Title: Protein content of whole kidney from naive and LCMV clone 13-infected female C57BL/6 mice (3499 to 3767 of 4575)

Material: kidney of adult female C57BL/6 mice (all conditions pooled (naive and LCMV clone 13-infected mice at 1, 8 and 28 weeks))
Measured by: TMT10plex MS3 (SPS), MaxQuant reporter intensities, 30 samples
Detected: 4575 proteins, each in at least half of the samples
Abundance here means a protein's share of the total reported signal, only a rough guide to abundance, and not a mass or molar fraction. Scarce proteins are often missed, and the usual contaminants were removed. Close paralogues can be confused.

Mitogen-activated protein kinase kinase kinase kinase 5 (Map4k5) [Q8BPM2] [7 ppm]
cGMP-dependent 3',5'-cyclic phosphodiesterase (Pde2a) [Q922S4] [7 ppm]
Arf-GAP with SH3 domain, ANK repeat and PH domain-containing protein 2 (Asap2) [Q7SIG6] [7 ppm]
Microtubule-associated protein 1S (Map1s) [Q8C052] [6.9 ppm]
Peroxisomal biogenesis factor 3 (Pex3) [Q9QXY9] [6.9 ppm, detected in 20 of 30]
NudC domain-containing protein 3 (Nudcd3) [Q8R1N4] [6.9 ppm]
TBC1 domain family member 15 (Tbc1d15) [Q9CXF4] [6.9 ppm]
Cilia- and flagella-associated protein 157 (Cfap157) [Q0VFX2] [6.9 ppm, detected in 20 of 30]
Transmembrane protein 143 (Tmem143) [Q8VD26] [6.9 ppm]
2-aminoethanethiol dioxygenase (Ado) [Q6PDY2] [6.9 ppm, detected in 20 of 30]
Hepatocyte growth factor receptor (Met) [P16056] [6.9 ppm]
Eukaryotic translation initiation factor 4E type 2 (Eif4e2) [Q8BMB3] [6.9 ppm, detected in 20 of 30]
Bridge-like lipid transfer protein family member 3B (Bltp3b) [A2RSJ4] [6.9 ppm]
Regulatory-associated protein of mTOR (Rptor) [Q8K4Q0] [6.9 ppm]
Signal transducing adapter molecule 2 (Stam2) [O88811] [6.8 ppm]
Geranylgeranyl transferase type-1 subunit beta (Pggt1b) [Q8BUY9] [6.8 ppm]
Pyroglutamyl-peptidase 1 (Pgpep1) [Q9ESW8] [6.8 ppm, detected in 20 of 30]
Casein kinase I isoform gamma-3 (Csnk1g3/Csnk1g2) [Q8C4X2] [6.8 ppm, detected in 20 of 30]
Interferon-induced protein with tetratricopeptide repeats 2 (Ifit2) [Q64112] [6.8 ppm, detected in 20 of 30]
Cell adhesion molecule CEACAM1 (Ceacam1) [P31809] [6.8 ppm]
Rho GTPase-activating protein 35 (Arhgap35) [Q91YM2] [6.8 ppm]
Heparin cofactor 2 (Serpind1) [P49182] [6.8 ppm]
Complex I assembly factor TMEM126B, mitochondrial (Tmem126b) [Q9D1R1] [6.8 ppm]
F-box only protein 7 (Fbxo7) [Q3U7U3] [6.8 ppm]
Putative phospholipase B-like 2 (Plbd2) [Q3TCN2] [6.8 ppm]
5'-3' exoribonuclease 1 (Xrn1) [P97789] [6.7 ppm]
Tyrosine-protein phosphatase non-receptor type 1 (Ptpn1) [P35821] [6.7 ppm]
Integrin beta-2 (Itgb2) [P11835] [6.7 ppm]
Serine/threonine-protein kinase 26 (Stk26/Stk25) [Q99JT2] [6.7 ppm, detected in 20 of 30]
Ubiquitin-conjugating enzyme E2 Z (Ube2z) [Q3UE37] [6.7 ppm]
Ubiquitin-fold modifier 1 (Ufm1) [P61961] [6.7 ppm]
1-acyl-sn-glycerol-3-phosphate acyltransferase alpha (Agpat1) [O35083] [6.7 ppm]
Gamma-glutamylaminecyclotransferase (Ggact) [Q923B0] [6.7 ppm]
BRISC and BRCA1-A complex member 1 (Babam1) [Q3UI43] [6.7 ppm, detected in 23 of 30]
ER membrane protein complex subunit 4 (Emc4) [Q9CZX9] [6.7 ppm]
Tetratricopeptide repeat protein 1 (Ttc1) [Q91Z38] [6.7 ppm]
Osteopontin (Spp1) [P10923] [6.6 ppm]
Arf-GAP with coiled-coil, ANK repeat and PH domain-containing protein 2 (Acap2) [Q6ZQK5] [6.6 ppm]
Diphosphoinositol polyphosphate phosphohydrolase 1 (Nudt3) [Q9JI46] [6.6 ppm]
Ubiquitin-like protein 5 (Ubl5) [Q9EPV8] [6.6 ppm, detected in 20 of 30]
Grancalcin (Gca) [Q8VC88] [6.6 ppm, detected in 20 of 30]
Polyadenylate-binding protein-interacting protein 1 (Paip1) [Q8VE62] [6.6 ppm]
Amyloid beta precursor like protein 2 (Aplp2) [Q06335] [6.6 ppm, detected in 20 of 30]
Target of Myb1 membrane trafficking protein (Tom1) [O88746] [6.6 ppm, detected in 20 of 30]
General transcription factor IIF subunit 2 (Gtf2f2) [Q8R0A0] [6.6 ppm, detected in 20 of 30]
Large proline-rich protein BAG6 (Bag6) [Q9Z1R2] [6.6 ppm]
DnaJ homolog subfamily C member 16 (Dnajc16) [Q80TN4] [6.5 ppm]
Elongator complex protein 2 (Elp2) [Q91WG4] [6.5 ppm]
Protein kinase C zeta type (Prkcz) [Q02956] [6.5 ppm]
Serine/threonine-protein phosphatase 6 regulatory subunit 1 (Ppp6r1) [Q7TSI3] [6.5 ppm]
Nuclear receptor-binding protein (Nrbp1) [Q99J45] [6.5 ppm]
Dual specificity mitogen-activated protein kinase kinase 4 (Map2k4) [P47809] [6.5 ppm]
Transmembrane protein 126A (Tmem126a) [Q9D8Y1] [6.5 ppm, detected in 20 of 30]
DNA topoisomerase 3-beta-1 (Top3b) [Q9Z321] [6.5 ppm]
GRIP and coiled-coil domain-containing protein 2 (Gcc2) [Q8CHG3] [6.5 ppm]
STAM-binding protein (Stambp) [Q9CQ26] [6.5 ppm]
Importin-4 (Ipo4) [Q8VI75] [6.4 ppm]
Poly(A)-specific ribonuclease PARN (Parn) [Q8VDG3] [6.4 ppm]
Phospholipid phosphatase 2 (Plpp2) [Q9DAX2] [6.4 ppm, detected in 20 of 30]
B box and SPRY domain-containing protein (Bspry) [Q80YW5] [6.4 ppm]
Calcium/calmodulin-dependent protein kinase type 1 (Camk1/Camk1d) [Q91YS8] [6.4 ppm]
7-dehydrocholesterol reductase (Dhcr7) [O88455] [6.4 ppm, detected in 20 of 30]
Sphingomyelin phosphodiesterase 4 (Smpd4) [Q6ZPR5] [6.4 ppm]
Tubulin beta-6 chain (Tubb6) [Q922F4] [6.4 ppm]
WD repeat-containing protein 44 (Wdr44) [Q6NVE8] [6.4 ppm]
Peroxisome assembly protein 26 (Pex26) [Q8BGI5] [6.4 ppm]
Acyl-coenzyme A thioesterase 3 (Acot3/Acot5) [Q9QYR7] [6.4 ppm]
Tetranectin (Clec3b) [P43025] [6.4 ppm]
PDZ domain-containing protein 11 (Pdzd11) [Q9CZG9] [6.3 ppm]
Serum paraoxonase/lactonase 3 (Pon3) [Q62087] [6.3 ppm]
Bcl-2 homologous antagonist/killer (Bak1) [O08734] [6.3 ppm]
Kinesin-like protein KIF1B (Kif1b) [Q60575] [6.3 ppm, detected in 29 of 30]
Zinc finger protein 638 (Znf638) [Q61464] [6.3 ppm]
GA-binding protein alpha chain (Gabpa) [Q00422] [6.3 ppm]
Exportin-T (Xpot) [Q9CRT8] [6.3 ppm, detected in 20 of 30]
Large ribosomal subunit protein mL48 (Mrpl48) [Q8JZS9] [6.3 ppm]
Translation initiation factor eIF2B subunit delta (Eif2b4) [Q61749] [6.3 ppm]
Rho guanine nucleotide exchange factor 2 (Arhgef2) [Q60875] [6.3 ppm]
Mitotic spindle assembly checkpoint protein MAD1 (Mad1l1) [Q9WTX8] [6.3 ppm]
General transcription factor 3C polypeptide 1 (Gtf3c1) [Q8K284] [6.2 ppm]
RNA helicase aquarius (Aqr) [Q8CFQ3] [6.2 ppm]
Aladin (Aaas) [P58742] [6.2 ppm]
Ral GTPase-activating protein subunit beta (Ralgapb) [Q8BQZ4] [6.2 ppm]
Double-strand-break repair protein rad21 homolog (Rad21) [Q61550] [6.2 ppm]
HBS1-like protein (Hbs1l) [Q69ZS7] [6.2 ppm]
Probable gluconokinase (Idnk) [Q8R0J8] [6.2 ppm]
RNA-binding protein 4 (Rbm4/Rbm4b) [Q8C7Q4] [6.2 ppm, detected in 20 of 30]
Protein mono-ADP-ribosyltransferase PARP9 (Parp9) [Q8CAS9] [6.2 ppm, detected in 20 of 30]
PRA1 family protein 2 (Praf2) [Q9JIG8] [6.2 ppm]
Angiotensinogen (Agt) [P11859] [6.2 ppm]
Hepatocyte nuclear factor 4-alpha (Hnf4a) [P49698] [6.2 ppm]
Protein diaphanous homolog 2 (Diaph2) [O70566] [6.2 ppm, detected in 28 of 30]
GPI-anchor transamidase component PIGS (Pigs) [Q6PD26] [6.1 ppm, detected in 21 of 30]
Nischarin (Nisch) [Q80TM9] [6.1 ppm, detected in 20 of 30]
Ubiquitin carboxyl-terminal hydrolase 16 (Usp16) [Q99LG0] [6.1 ppm]
Symplekin (Sympk) [Q80X82] [6.1 ppm, detected in 20 of 30]
Pseudouridylate synthase 1 homolog (Pus1) [Q9WU56] [6.1 ppm]
Anoctamin-10 (Ano10) [Q8BH79] [6.1 ppm]
Phosphopantothenoylcysteine decarboxylase (Ppcdc) [Q8BZB2] [6.1 ppm]
Paralemmin-3 (Palm3) [A2TJV2] [6.1 ppm]
Protein O-glucosyltransferase 1 (Poglut1) [Q8BYB9] [6.1 ppm]
Lipolysis-stimulated lipoprotein receptor (Lsr) [Q99KG5] [6.1 ppm]
Epsin-1 (Epn1) [Q80VP1] [6.1 ppm]
Protein odr-4 homolog (Odr4) [Q4PJX1] [6.1 ppm, detected in 26 of 30]
Formin-like protein 2 (Fmnl2) [A2APV2] [6 ppm, detected in 20 of 30]
Organic solute transporter subunit beta (Slc51b) [Q80WK2] [6 ppm, detected in 20 of 30]
Serine/threonine-protein kinase VRK3 (Vrk3) [Q8K3G5] [6 ppm, detected in 29 of 30]
SEC14-like protein 2 (Sec14l2) [Q99J08] [6 ppm, detected in 20 of 30]
RNA 3'-terminal phosphate cyclase (RtcA) [Q9D7H3] [6 ppm]
Intercellular adhesion molecule 2 (Icam2) [P35330] [6 ppm, detected in 20 of 30]
BH3-interacting domain death agonist (Bid) [P70444] [6 ppm]
Vesicle transport through interaction with t-SNAREs homolog 1B (Vti1b) [O88384] [6 ppm]
Arf-GAP with dual PH domain-containing protein 2 (Adap2) [Q8R2V5] [6 ppm, detected in 20 of 30]
Phosphatase and actin regulator 4 (Phactr4/Phactr1) [Q501J7] [6 ppm]
Transmembrane protein 230 (Tmem230) [Q8CIB6] [6 ppm]
Protein FAM3C (Fam3c) [Q91VU0] [6 ppm, detected in 20 of 30]
PGAP2-interacting protein (Cwh43) [Q91YL7] [6 ppm, detected in 20 of 30]
Plexin domain-containing protein 2 (Plxdc2) [Q9DC11] [6 ppm]
Activity-dependent neuroprotector homeobox protein (Adnp) [Q9Z103] [6 ppm]
Serine/threonine-protein kinase B-raf (Braf) [P28028] [6 ppm, detected in 20 of 30]
Neurabin-2 (Ppp1r9b) [Q6R891] [5.9 ppm]
Probable cytosolic iron-sulfur protein assembly protein CIAO1 (Ciao1) [Q99KN2] [5.9 ppm]
Parafibromin (Cdc73) [Q8JZM7] [5.9 ppm]
Ragulator complex protein LAMTOR2 (Lamtor2) [Q9JHS3] [5.9 ppm]
Ig kappa chain V-V region L6 (P01638) [5.9 ppm, detected in 20 of 30]
Bromodomain-containing protein 3 (Brd3) [Q8K2F0] [5.9 ppm, detected in 20 of 30]
STING ER exit protein (Steep1) [Q8VDP2] [5.9 ppm, detected in 20 of 30]
Calcium uptake protein 3, mitochondrial (Micu3) [Q9CTY5] [5.9 ppm]
Armadillo-like helical domain-containing protein 3 (Armh3) [Q6PD19] [5.9 ppm, detected in 20 of 30]
E3 ubiquitin-protein ligase UBR2 (Ubr2) [Q6WKZ8] [5.9 ppm]
RNA-binding protein 28 (Rbm28) [Q8CGC6] [5.9 ppm, detected in 20 of 30]
Large ribosomal subunit protein uL14m (Mrpl14) [Q9D1I6] [5.9 ppm]
DIS3-like exonuclease 2 (Dis3l2) [Q8CI75] [5.9 ppm, detected in 20 of 30]
KH domain-containing RNA-binding protein QKI (Qki) [Q9QYS9] [5.9 ppm, detected in 20 of 30]
Latexin (Lxn) [P70202] [5.8 ppm, detected in 20 of 30]
Mannose-P-dolichol utilization defect 1 protein (Mpdu1) [Q9R0Q9] [5.8 ppm]
Protein canopy homolog 4 (Cnpy4) [Q8BQ47] [5.8 ppm]
Endoplasmic reticulum mannosyl-oligosaccharide 1,2-alpha-mannosidase (Man1b1) [A2AJ15] [5.8 ppm]
Small ribosomal subunit protein uS14m (Mrps14) [Q9CR88] [5.8 ppm]
F-box only protein 6 (Fbxo6) [Q9QZN4] [5.8 ppm]
Sodium-dependent multivitamin transporter (Slc5a6) [Q5U4D8] [5.7 ppm]
Phosphatidylinositol 5-phosphate 4-kinase type-2 alpha (Pip4k2a) [O70172] [5.7 ppm]
Dermatopontin (Dpt) [Q9QZZ6] [5.7 ppm]
RAC-beta serine/threonine-protein kinase (Akt2) [Q60823] [5.7 ppm, detected in 20 of 30]
Kunitz-type protease inhibitor 1 (Spint1) [Q9R097] [5.7 ppm]
E3 ubiquitin-protein ligase BRE1B (Rnf40) [Q3U319] [5.7 ppm]
Interferon-activable protein 204 (Ifi204) [P0DOV2] [5.7 ppm, detected in 20 of 30]
Gasdermin-E (Gsdme) [Q9Z2D3] [5.7 ppm]
Transmembrane protein 254 (Tmem254) [P0DN89] [5.7 ppm, detected in 20 of 30]
Protein sel-1 homolog 1 (Sel1l) [Q9Z2G6] [5.7 ppm, detected in 25 of 30]
Pentatricopeptide repeat-containing protein 2, mitochondrial (Ptcd2) [Q8R3K3] [5.7 ppm, detected in 20 of 30]
Extracellular matrix protein 1 (Ecm1) [Q61508] [5.7 ppm]
Cyclin-dependent kinase 6 (Cdk6) [Q64261] [5.7 ppm]
Charged multivesicular body protein 3 (Chmp3) [Q9CQ10] [5.7 ppm]
COMM domain-containing protein 9 (Commd9) [Q8K2Q0] [5.7 ppm]
A-kinase anchor protein 1, mitochondrial (Akap1) [O08715] [5.7 ppm]
COMM domain-containing protein 2 (Commd2) [Q8BXC6] [5.7 ppm]
Asporin (Aspn) [Q99MQ4] [5.6 ppm, detected in 20 of 30]
ATP-dependent RNA helicase DDX18 (Ddx18) [Q8K363] [5.6 ppm, detected in 21 of 30]
Vitamin K epoxide reductase complex subunit 1-like protein 1 (Vkorc1l1) [Q6TEK5] [5.6 ppm, detected in 20 of 30]
SH3 domain-binding protein 4 (Sh3bp4) [Q921I6] [5.6 ppm, detected in 20 of 30]
Nuclear pore complex protein Nup50 (Nup50) [Q9JIH2] [5.6 ppm, detected in 20 of 30]
Solute carrier family 2, facilitated glucose transporter member 9 (Slc2a9) [Q3T9X0] [5.6 ppm, detected in 29 of 30]
Receptor-type tyrosine-protein phosphatase delta (Ptprd) [Q64487] [5.6 ppm]
ATP-binding cassette sub-family D member 1 (Abcd1) [P48410] [5.6 ppm]
Vesicle-associated membrane protein 7 (Vamp7) [P70280] [5.6 ppm, detected in 25 of 30]
Ubiquitin carboxyl-terminal hydrolase 25 (Usp25) [P57080] [5.6 ppm]
p21-activated protein kinase-interacting protein 1 (Pak1ip1) [Q9DCE5] [5.6 ppm, detected in 20 of 30]
Probable ATP-dependent RNA helicase DDX47 (Ddx47) [Q9CWX9] [5.6 ppm]
P2X purinoceptor 4 (P2rx4) [Q9JJX6] [5.6 ppm, detected in 20 of 30]
Ankyrin repeat and MYND domain-containing protein 2 (Ankmy2) [Q3TPE9] [5.6 ppm, detected in 20 of 30]
ER membrane protein complex subunit 10 (Emc10) [Q3TAS6] [5.6 ppm, detected in 20 of 30]
TATA element modulatory factor (Tmf1) [B9EKI3] [5.6 ppm, detected in 20 of 30]
BolA-like protein 1 (Bola1) [Q9D8S9] [5.5 ppm, detected in 20 of 30]
CUGBP Elav-like family member 1 (Celf1) [P28659] [5.5 ppm, detected in 20 of 30]
CCR4-NOT transcription complex subunit 3 (Cnot3) [Q8K0V4] [5.5 ppm, detected in 20 of 30]
3-hydroxy-3-methylglutaryl-coenzyme A reductase (Hmgcr) [Q01237] [5.5 ppm, detected in 20 of 30]
Protein Z-dependent protease inhibitor (Serpina10) [Q8R121] [5.5 ppm]
Cytochrome c oxidase assembly factor 3 homolog, mitochondrial (Coa3) [Q9D2R6] [5.5 ppm, detected in 20 of 30]
Integrin beta-8 (Itgb8) [Q0VBD0] [5.5 ppm, detected in 20 of 30]
E3 ubiquitin-protein ligase CHIP (Stub1) [Q9WUD1] [5.5 ppm]
Proton-coupled zinc antiporter SLC30A1 (Slc30a1) [Q60738] [5.5 ppm, detected in 22 of 30]
DNA-directed RNA polymerase II subunit RPB7 (Polr2g) [P62488] [5.5 ppm]
Transformer-2 protein homolog alpha (Tra2a) [Q6PFR5] [5.5 ppm, detected in 20 of 30]
Conserved oligomeric Golgi complex subunit 3 (Cog3) [Q8CI04] [5.5 ppm, detected in 20 of 30]
Laminin subunit alpha-3 (Lama3) [Q61789] [5.4 ppm, detected in 20 of 30]
Ig kappa chain V-V region HP 93G7 (P01645) [5.4 ppm, detected in 20 of 30]
Son of sevenless homolog 1 (Sos1) [Q62245] [5.4 ppm]
Zinc finger protein ubi-d4 (Dpf2) [Q61103] [5.4 ppm]
Tetratricopeptide repeat protein 7B (Ttc7b) [E9Q6P5] [5.4 ppm, detected in 20 of 30]
E3 ubiquitin-protein ligase ARIH2 (Arih2) [Q9Z1K6] [5.3 ppm]
Neutral amino acid transporter B(0) (Slc1a5) [P51912] [5.3 ppm]
Cold-inducible RNA-binding protein (Cirbp) [P60824] [5.3 ppm]
Retinoblastoma-binding protein 5 (Rbbp5) [Q8BX09] [5.3 ppm, detected in 25 of 30]
Lysosomal acid glucosylceramidase (Gba1) [P17439] [5.3 ppm, detected in 20 of 30]
Aldehyde dehydrogenase X, mitochondrial (Aldh1b1) [Q9CZS1] [5.3 ppm, detected in 28 of 30]
CWF19-like protein 1 (Cwf19l1) [Q8CI33] [5.3 ppm]
RalBP1-associated Eps domain-containing protein 1 (Reps1) [O54916] [5.3 ppm, detected in 29 of 30]
Secretory carrier-associated membrane protein 3 (Scamp3) [O35609] [5.3 ppm]
Beta-ureidopropionase (Upb1) [Q8VC97] [5.3 ppm]
Laminin subunit alpha-2 (Lama2) [Q60675] [5.3 ppm]
Striatin (Strn) [O55106] [5.3 ppm]
Phosphatidylinositol-glycan-specific phospholipase D (Gpld1) [O70362] [5.3 ppm, detected in 20 of 30]
Poly(A) RNA polymerase, mitochondrial (Mtpap) [Q9D0D3] [5.3 ppm]
[Pyruvate dehydrogenase [acetyl-transferring]]-phosphatase 1, mitochondrial (Pdp1) [Q3UV70] [5.3 ppm]
Tetratricopeptide repeat protein 7A (Ttc7a) [Q8BGB2] [5.2 ppm]
Rab proteins geranylgeranyltransferase component A 1 (Chm) [Q9QXG2] [5.2 ppm]
Histone-arginine methyltransferase CARM1 (Carm1) [Q9WVG6] [5.2 ppm, detected in 20 of 30]
Polypeptide N-acetylgalactosaminyltransferase 1 (Galnt1) [O08912] [5.2 ppm, detected in 20 of 30]
DmX-like protein 2 (Dmxl2) [Q8BPN8] [5.2 ppm]
Diablo IAP-binding mitochondrial protein (Diablo) [Q9JIQ3] [5.2 ppm, detected in 20 of 30]
Phosphatidylserine synthase 2 (Ptdss2) [Q9Z1X2] [5.2 ppm]
Small ubiquitin-related modifier 1 (Sumo1) [P63166] [5.2 ppm]
Sialin (Slc17a5) [Q8BN82] [5.2 ppm]
TBC1 domain family member 23 (Tbc1d23) [Q8K0F1] [5.2 ppm]
Formin-like protein 1 (Fmnl1) [Q9JL26] [5.2 ppm]
Claudin-10 (Cldn10) [Q9Z0S6] [5.2 ppm, detected in 20 of 30]
Zinc finger FYVE domain-containing protein 1 (Zfyve1) [Q810J8] [5.2 ppm]
Immunoglobulin kappa chain variable 9-120 (Igkv9-120) [P01639] [5.1 ppm]
Testis-expressed protein 10 (Tex10) [Q3URQ0] [5.1 ppm, detected in 20 of 30]
Presenilin-1 (Psen1) [P49769] [5.1 ppm]
Synaptophysin (Syp) [Q62277] [5.1 ppm, detected in 20 of 30]
Armadillo repeat-containing protein 8 (Armc8) [Q9DBR3] [5.1 ppm]
COUP transcription factor 2 (Nr2f2/Nr2f1) [P43135] [5.1 ppm, detected in 20 of 30]
Septin-10 (Septin10) [Q8C650] [5.1 ppm]
Protein mono-ADP-ribosyltransferase PARP4 (Parp4) [E9PYK3] [5.1 ppm]
Casein kinase I isoform delta (Csnk1d/Csnk1e) [Q9DC28] [5.1 ppm, detected in 20 of 30]
Liprin-alpha-2 (Ppfia2) [Q8BSS9] [5.1 ppm, detected in 20 of 30]
Serine/threonine-protein kinase N1 (Pkn1) [P70268] [5.1 ppm]
Spartin (Spart) [Q8R1X6] [5.1 ppm, detected in 29 of 30]
BRCA2 and CDKN1A-interacting protein (Bccip) [Q9CWI3] [5.1 ppm, detected in 29 of 30]
Charged multivesicular body protein 2b (Chmp2b) [Q8BJF9] [5.1 ppm, detected in 20 of 30]
Transmembrane protein 115 (Tmem115) [Q9WUH1] [5.1 ppm]
ADP-ribosylation factor-binding protein GGA2 (Gga2) [Q6P5E6] [5 ppm, detected in 20 of 30]
F-box only protein 4 (Fbxo4) [Q8CHQ0] [5 ppm]
H-2 class II histocompatibility antigen gamma chain (Cd74) [P04441] [5 ppm]
Ubiquitin-conjugating enzyme E2 H (Ube2h) [P62257] [5 ppm]
Inactive phospholipase C-like protein 1 (Plcl1) [Q3USB7] [5 ppm, detected in 29 of 30]
Anion exchange protein 2 (Slc4a2/Slc4a3) [P13808] [5 ppm]
Tapasin-related protein (Tapbpl) [Q8VD31] [5 ppm, detected in 21 of 30]
Rho GTPase-activating protein 27 (Arhgap27) [A2AB59] [5 ppm, detected in 20 of 30]
Programmed cell death protein 5 (Pdcd5) [P56812] [5 ppm]
Ubiquitin conjugation factor E4 B (Ube4b) [Q9ES00] [5 ppm, detected in 20 of 30]
Phosphatidylinositol 3-kinase catalytic subunit type 3 (Pik3c3) [Q6PF93] [5 ppm, detected in 20 of 30]
Ankyrin repeat and IBR domain-containing protein 1 (Ankib1) [Q6ZPS6] [5 ppm]
Dipeptidyl peptidase 1 (Ctsc) [P97821] [5 ppm, detected in 20 of 30]
Transmembrane protein 256 (Tmem256) [Q5F285] [5 ppm]
HCLS1-binding protein 3 (Hs1bp3) [Q3TC93] [5 ppm]
Retinaldehyde dehydrogenase 3 (Aldh1a3) [Q9JHW9] [5 ppm]
FUN14 domain-containing protein 1 (Fundc1) [Q9DB70] [5 ppm, detected in 20 of 30]
Opioid growth factor receptor (Ogfr) [Q99PG2] [5 ppm, detected in 20 of 30]
Phospholipase ABHD3 (Abhd3) [Q91ZH7] [4.9 ppm, detected in 20 of 30]
Protein angel homolog 2 (Angel2) [Q8K1C0] [4.9 ppm]
General transcription factor IIF subunit 1 (Gtf2f1) [Q3THK3] [4.9 ppm]
E3 ubiquitin-protein ligase TRIM33 (Trim33) [Q99PP7] [4.9 ppm, detected in 20 of 30]
Golgi phosphoprotein 3-like (Golph3l) [Q8R088] [4.9 ppm]
Geranylgeranyl pyrophosphate synthase (Ggps1) [Q9WTN0] [4.9 ppm]
Vacuolar protein sorting-associated protein 33A (Vps33a) [Q9D2N9] [4.9 ppm]
Cleavage and polyadenylation specificity factor subunit 2 (Cpsf2) [O35218] [4.9 ppm, detected in 20 of 30]
Ras-related protein Rab-8B (Rab8b) [P61028] [4.9 ppm]
Target of EGR1 protein 1 (Toe1) [Q9D2E2] [4.9 ppm]
Negative elongation factor B (Nelfb) [Q8C4Y3] [4.9 ppm]
NudC domain-containing protein 2 (Nudcd2) [Q9CQ48] [4.9 ppm, detected in 20 of 30]
Organic solute transporter subunit alpha (Slc51a) [Q8R000] [4.9 ppm, detected in 20 of 30]
5'-3' exonuclease PLD3 (Pld3) [O35405] [4.9 ppm, detected in 20 of 30]
Ubiquinol-cytochrome c reductase complex assembly factor 1 (Uqcc1) [Q9CWU6] [4.9 ppm, detected in 20 of 30]
RUN and FYVE domain-containing protein 2 (Rufy2) [Q8R4C2] [4.9 ppm, detected in 20 of 30]
Peflin (Pef1) [Q8BFY6] [4.9 ppm, detected in 20 of 30]
Regulator of MON1-CCZ1 complex (Rmc1) [Q8VC42] [4.9 ppm, detected in 29 of 30]